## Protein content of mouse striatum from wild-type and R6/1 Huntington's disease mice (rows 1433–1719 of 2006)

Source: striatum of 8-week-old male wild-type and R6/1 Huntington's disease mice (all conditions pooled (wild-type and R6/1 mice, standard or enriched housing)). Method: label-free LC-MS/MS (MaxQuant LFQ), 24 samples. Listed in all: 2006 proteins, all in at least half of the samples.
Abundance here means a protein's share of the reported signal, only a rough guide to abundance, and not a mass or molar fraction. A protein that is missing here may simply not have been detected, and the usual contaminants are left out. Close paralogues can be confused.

Mpp3 — 33 ppm
Stk24 — 33 ppm, found in 20 of 24
Scn1b — 33 ppm, found in 21 of 24
Slk — 32 ppm, found in 22 of 24
Snrnp200 — 32 ppm
Prkca — 32 ppm, found in 22 of 24
Gpr37l1 — 32 ppm, found in 21 of 24
Prkcd — 32 ppm, found in 22 of 24
Sorbs2 — 32 ppm
Arf1 — 32 ppm, found in 16 of 24
Them6 — 32 ppm
Tspan2 — 32 ppm, found in 21 of 24
Scamp3 — 32 ppm, found in 23 of 24
Nit1 — 32 ppm, found in 23 of 24
Ndufa7 — 32 ppm
Sh3glb1 — 32 ppm, found in 23 of 24
Wipf3 — 32 ppm, found in 22 of 24
Cpne1 — 32 ppm, found in 23 of 24
Arl3 — 32 ppm, found in 16 of 24
Snx12 — 32 ppm, found in 21 of 24
Crkl — 32 ppm
Slc25a23 — 32 ppm, found in 19 of 24
Gps1 — 32 ppm
Scamp5 — 31 ppm, found in 20 of 24
Rpl23 — 31 ppm, found in 14 of 24
Blvrb — 31 ppm
Dcps — 31 ppm, found in 23 of 24
Ewsr1 — 31 ppm, found in 21 of 24
Plpbp — 31 ppm, found in 23 of 24
Eif4e — 31 ppm, found in 22 of 24
Hint3 — 31 ppm, found in 23 of 24
Ruvbl1 — 31 ppm
Pitpnc1 — 31 ppm, found in 23 of 24
Ruvbl2 — 31 ppm
Hgs — 31 ppm, found in 23 of 24
Slc27a4 — 31 ppm
Fech — 31 ppm, found in 18 of 24
Cacnb4 — 31 ppm
Acyp2 — 30 ppm, found in 21 of 24
Rnf14 — 30 ppm, found in 20 of 24
Myo6 — 30 ppm
Hacd3 — 30 ppm, found in 16 of 24
Mtx1 — 30 ppm
Atp5mk — 30 ppm, found in 17 of 24
Arhgef7 — 30 ppm, found in 23 of 24
Sncg — 30 ppm, found in 22 of 24
Map1s — 30 ppm
Crocc — 30 ppm
Ubqln1 — 30 ppm
Ptrh2 — 30 ppm, found in 20 of 24
Fsd1 — 30 ppm, found in 21 of 24
Rpl18a — 30 ppm
Snrnp70 — 30 ppm, found in 20 of 24
Aimp1 — 30 ppm, found in 22 of 24
Psmb7 — 29 ppm
Carhsp1 — 29 ppm, found in 17 of 24
Atxn10 — 29 ppm
Eci1 — 29 ppm, found in 23 of 24
Lrrc57 — 29 ppm
Efr3b — 29 ppm, found in 21 of 24
Prxl2b — 29 ppm
Tmpo — 29 ppm
Sh2d5 — 29 ppm, found in 23 of 24
Tmx4 — 29 ppm
Sgtb — 29 ppm, found in 22 of 24
Txndc5 — 29 ppm
Acsf2 — 29 ppm, found in 23 of 24
Nmral1 — 29 ppm, found in 22 of 24
Gsto1/Gsto2 — 29 ppm
Vta1 — 29 ppm, found in 13 of 24
Ablim1 — 29 ppm, found in 21 of 24
Sdr39u1 — 28 ppm, found in 20 of 24
Hdlbp — 28 ppm, found in 21 of 24
Selenbp2/Selenbp1 — 28 ppm
Pdpk1 — 28 ppm
Bcat1 — 28 ppm, found in 16 of 24
Mccc1 — 28 ppm, found in 23 of 24
Ociad2 — 28 ppm
Gripap1 — 28 ppm, found in 21 of 24
Gclc — 28 ppm
Vps26a — 28 ppm
Pfdn1 — 28 ppm, found in 21 of 24
Fahd1 — 28 ppm, found in 21 of 24
Spata2l — 28 ppm, found in 22 of 24
Aldh4a1 — 28 ppm, found in 20 of 24
Manf — 28 ppm, found in 22 of 24
Cntn2 — 27 ppm, found in 17 of 24
Ap1m1 — 27 ppm, found in 20 of 24
Clip2 — 27 ppm
Gng4 — 27 ppm, found in 19 of 24
Numbl — 27 ppm, found in 21 of 24
Oga — 27 ppm
Syt7 — 27 ppm
Tmem30a — 27 ppm, found in 22 of 24
Mark1 — 27 ppm
Stam — 27 ppm, found in 23 of 24
Uso1 — 27 ppm
Serpinb6 — 27 ppm
Cox7a2l — 27 ppm, found in 14 of 24
Pip4k2c — 26 ppm, found in 20 of 24
Pdap1 — 26 ppm, found in 22 of 24
Ppt1 — 26 ppm
Tmed7 — 26 ppm, found in 22 of 24
Ccsap — 26 ppm, found in 21 of 24
Camkk1 — 26 ppm, found in 20 of 24
Aldh3a2 — 26 ppm
Rbfox1/Rbfox2 — 26 ppm
Smap2 — 26 ppm, found in 22 of 24
Vps51 — 26 ppm, found in 23 of 24
Cdv3 — 26 ppm, found in 17 of 24
Syn3 — 26 ppm
Gbe1 — 26 ppm
Ethe1 — 26 ppm, found in 23 of 24
Sparcl1 — 26 ppm, found in 23 of 24
Agl — 26 ppm, found in 23 of 24
Acsl1 — 26 ppm
Scn4b — 26 ppm
Mpp1 — 26 ppm
Wdr54 — 26 ppm, found in 22 of 24
Trim46 — 26 ppm
Mlf2 — 25 ppm, found in 18 of 24
Stxbp5l — 25 ppm, found in 22 of 24
Tln1 — 25 ppm, found in 23 of 24
Acadvl — 25 ppm, found in 23 of 24
Dpy30 — 25 ppm, found in 21 of 24
Rgs8 — 25 ppm, found in 20 of 24
Cab39 — 25 ppm
Glrx — 25 ppm, found in 16 of 24
Mars1 — 25 ppm, found in 23 of 24
Tars1 — 25 ppm, found in 19 of 24
Shank2 — 25 ppm, found in 23 of 24
Arpp19 — 25 ppm
Nf1 — 25 ppm
Synj2bp — 25 ppm
Slc25a1 — 25 ppm, found in 23 of 24
Scrn3 — 25 ppm, found in 22 of 24
Acadsb — 25 ppm, found in 22 of 24
Tjp1 — 25 ppm, found in 22 of 24
Hexb — 25 ppm, found in 23 of 24
Pycr3 — 25 ppm, found in 23 of 24
Sri — 25 ppm, found in 19 of 24
Fam98b — 24 ppm
Acot1 — 24 ppm, found in 22 of 24
Huwe1 — 24 ppm, found in 22 of 24
Blmh — 24 ppm, found in 16 of 24
Frrs1l — 24 ppm, found in 22 of 24
Anln — 24 ppm
Arf6 — 24 ppm, found in 18 of 24
Nlgn2 — 24 ppm, found in 22 of 24
Calu — 24 ppm, found in 23 of 24
Pptc7 — 24 ppm, found in 21 of 24
Grcc10 — 23 ppm, found in 19 of 24
Tomm40l — 23 ppm
Cnpy2 — 23 ppm, found in 22 of 24
Hmgcl — 23 ppm, found in 22 of 24
Ctnnd1 — 23 ppm, found in 22 of 24
Timm50 — 23 ppm, found in 19 of 24
Snx1 — 23 ppm, found in 22 of 24
Tecpr1 — 23 ppm, found in 20 of 24
Syt12 — 23 ppm, found in 19 of 24
Mtfr1l — 23 ppm, found in 21 of 24
Nckipsd — 23 ppm
Mmut — 23 ppm, found in 14 of 24
Cspg5 — 23 ppm, found in 18 of 24
Pepd — 23 ppm
Tsg101 — 23 ppm
Pitpnm2 — 23 ppm, found in 22 of 24
Wbp2 — 23 ppm, found in 20 of 24
Nedd4l — 23 ppm
Lin7c — 23 ppm, found in 15 of 24
Copg1 — 23 ppm, found in 23 of 24
Emc1 — 23 ppm
Arhgdib — 22 ppm
Pycr2/Pycr1 — 22 ppm
Cops5 — 22 ppm
Pabpn1 — 22 ppm, found in 20 of 24
Pcyox1l — 22 ppm, found in 19 of 24
Hnrnpll — 22 ppm, found in 22 of 24
Rabl6 — 22 ppm, found in 23 of 24
Nucb1 — 22 ppm, found in 22 of 24
Clvs1 — 22 ppm, found in 21 of 24
Prnp — 22 ppm, found in 23 of 24
Rab8b/Rab13 — 22 ppm, found in 22 of 24
Hip1r — 22 ppm, found in 22 of 24
Bag5 — 22 ppm, found in 21 of 24
Sort1 — 22 ppm, found in 22 of 24
Nae1 — 22 ppm, found in 17 of 24
Pkia — 22 ppm, found in 15 of 24
Srgap2 — 22 ppm
Fah — 22 ppm, found in 13 of 24
Pgm3 — 22 ppm, found in 19 of 24
Plaa — 22 ppm, found in 22 of 24
Mapk8/Mapk10 — 22 ppm, found in 20 of 24
Alyref/Alyref2 — 22 ppm, found in 14 of 24
Slc8a1 — 22 ppm, found in 13 of 24
Ap1g1 — 22 ppm, found in 23 of 24
Farp1 — 22 ppm
Dgkh — 22 ppm
Pin1 — 21 ppm, found in 19 of 24
Comt — 21 ppm, found in 23 of 24
Lypla2 — 21 ppm, found in 23 of 24
Stx7 — 21 ppm, found in 18 of 24
Nudt21 — 21 ppm, found in 18 of 24
Hdgfl3 — 21 ppm, found in 22 of 24
Vps45 — 21 ppm, found in 21 of 24
Rmdn3 — 21 ppm, found in 18 of 24
Gabrg2 — 21 ppm, found in 20 of 24
Arfip2 — 21 ppm, found in 19 of 24
Chmp5 — 21 ppm, found in 22 of 24
Pzp — 21 ppm, found in 23 of 24
Ptges2 — 21 ppm
Ptk2 — 21 ppm, found in 21 of 24
Cacna1e — 21 ppm, found in 23 of 24
Ptgr3 — 21 ppm, found in 21 of 24
Tecr — 21 ppm, found in 20 of 24
Eipr1 — 21 ppm, found in 19 of 24
Ado — 21 ppm, found in 22 of 24
Dctn3 — 21 ppm, found in 20 of 24
Rab8a — 21 ppm, found in 19 of 24
G3bp2 — 21 ppm, found in 17 of 24
Impdh2 — 21 ppm, found in 23 of 24
Mpi — 21 ppm, found in 21 of 24
Slc2a13 — 21 ppm
Cd200 — 21 ppm, found in 14 of 24
Rab3gap2 — 21 ppm, found in 20 of 24
Dlgap2 — 20 ppm
Ergic1 — 20 ppm, found in 21 of 24
Pak3 — 20 ppm, found in 19 of 24
Sec24c — 20 ppm
Mecr — 20 ppm, found in 17 of 24
Pex5l — 20 ppm, found in 19 of 24
Nudt2 — 20 ppm, found in 21 of 24
Btbd8 — 20 ppm
Timm44 — 20 ppm
Ccar2 — 20 ppm
Wfs1 — 20 ppm, found in 21 of 24
Hsd17b12 — 20 ppm
Dnajc11 — 20 ppm, found in 19 of 24
Erlin2 — 20 ppm, found in 18 of 24
Rpl24 — 20 ppm, found in 22 of 24
Chordc1 — 20 ppm, found in 15 of 24
Map1lc3a — 20 ppm, found in 15 of 24
Gpc1 — 20 ppm, found in 18 of 24
Bcs1l — 20 ppm, found in 22 of 24
Syne1 — 20 ppm, found in 22 of 24
Cyth2/Cyth1/Cyth3 — 19 ppm, found in 19 of 24
Drg2 — 19 ppm, found in 23 of 24
Pitpnm1 — 19 ppm
Eif3l — 19 ppm, found in 22 of 24
Armc10 — 19 ppm, found in 20 of 24
Eif5 — 19 ppm, found in 19 of 24
Glg1 — 19 ppm
Chl1 — 19 ppm, found in 22 of 24
Gstm7/Gstm2 — 19 ppm, found in 19 of 24
Snx5 — 19 ppm, found in 15 of 24
Comtd1 — 19 ppm, found in 19 of 24
Rgs6 — 19 ppm, found in 19 of 24
Cd9 — 19 ppm, found in 15 of 24
Rtcb — 19 ppm, found in 17 of 24
Eif3i — 19 ppm, found in 22 of 24
Hsd17b8 — 19 ppm, found in 22 of 24
Lamtor1 — 19 ppm, found in 23 of 24
Ssr4 — 19 ppm, found in 21 of 24
Tbc1d10b — 18 ppm, found in 23 of 24
Chmp4b — 18 ppm, found in 17 of 24
Stim1 — 18 ppm, found in 17 of 24
Gabrb3 — 18 ppm, found in 18 of 24
Rpl19 — 18 ppm, found in 14 of 24
Gnai3 — 18 ppm, found in 17 of 24
Ilf3 — 18 ppm, found in 23 of 24
Tomm34 — 18 ppm
Timm29 — 18 ppm, found in 18 of 24
Pgrmc2 — 18 ppm, found in 16 of 24
Prune1 — 18 ppm, found in 13 of 24
Gnb4 — 18 ppm, found in 14 of 24
Abcb8 — 18 ppm, found in 21 of 24
Klc2 — 18 ppm, found in 18 of 24
Kpna4 — 18 ppm, found in 22 of 24
Rgs7bp — 18 ppm, found in 19 of 24
Fbl — 18 ppm, found in 22 of 24
Iqsec2 — 18 ppm, found in 20 of 24
L2hgdh — 18 ppm, found in 23 of 24
Ahcyl2 — 18 ppm, found in 21 of 24
Dlgap4 — 17 ppm, found in 16 of 24
Plcl1 — 17 ppm, found in 23 of 24
Epn2 — 17 ppm, found in 13 of 24
Alad — 17 ppm, found in 18 of 24